Title: Proteasome subunit beta (prcB) in Mycolicibacterium smegmatis

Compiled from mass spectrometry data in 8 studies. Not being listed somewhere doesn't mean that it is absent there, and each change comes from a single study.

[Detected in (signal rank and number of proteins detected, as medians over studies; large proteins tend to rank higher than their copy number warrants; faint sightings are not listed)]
cultured cells [rank 270 of 2800 (7 studies, 62 to 690)]

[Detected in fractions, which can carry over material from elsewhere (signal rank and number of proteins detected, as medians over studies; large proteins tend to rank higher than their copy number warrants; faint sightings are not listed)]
cultured cells, ribosomes [rank 82 of 3100 (1 study)]
cultured cells, soluble fraction [rank 300 of 1600 (1 study)]